BCAT1 – Branched-chain-amino-acid aminotransferase in Equus caballus

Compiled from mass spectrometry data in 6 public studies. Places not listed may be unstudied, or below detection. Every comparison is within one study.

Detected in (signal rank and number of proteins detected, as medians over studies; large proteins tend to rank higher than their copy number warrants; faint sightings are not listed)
- articular cartilage — rank 210 of 3000 (1 study)
- left atrium — rank 550 of 3100 (3 studies, 420 to 1200)
- right atrium — rank 670 of 3900 (2 studies, 540 to 790)
- myofibroblasts — rank 840 of 3200 (1 study)
- deep digital flexor tendon — rank 1400 of 3900 (1 study)
- superficial digital flexor tendon — rank 1500 of 4600 (1 study)
- left ventricle — rank 1300 of 2700 (1 study)
- right ventricle — rank 2100 of 4600 (1 study)

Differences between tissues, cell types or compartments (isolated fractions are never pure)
- Equus caballus | deep digital flexor tendon vs common digital extensor tendon | 2.7-fold higher (n=19)
- Equus caballus | superficial digital flexor tendon vs common digital extensor tendon | 2.7-fold higher (n=19)